Title: Pyrophosphate--fructose 6-phosphate 1-phosphotransferase subunit alpha 2 (ZEAMMB73_Zm00001d017830), Zea mays

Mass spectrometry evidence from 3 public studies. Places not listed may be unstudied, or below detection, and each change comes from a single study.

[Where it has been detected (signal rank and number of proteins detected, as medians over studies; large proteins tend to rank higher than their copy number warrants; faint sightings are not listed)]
root	#520 of 960 (1 study)
embryo	#910 of 1700 (1 study)

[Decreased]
mature embryo vs immature embryo [mature zygotic embryos of maize Tuxpeño VS-535 vs immature zygotic embryos of maize Tuxpeño VS-535]: 1.6-fold (n=3)
PEG osmotic stress vs control in tolerant line [leaves of popcorn maize seedlings of the osmotic-tolerant inbred line 1824-2]: quantified only in Tolerant control (n=3)